# Undecanedicarboxylic acid

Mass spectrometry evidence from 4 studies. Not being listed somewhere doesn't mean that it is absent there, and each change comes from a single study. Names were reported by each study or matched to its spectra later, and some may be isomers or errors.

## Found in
  blood serum (Mus musculus); 2 studies
  feces (Homo sapiens); 1 study
  clear cell renal cell carcinoma (Homo sapiens); 1 study
  kidney (Homo sapiens); 1 study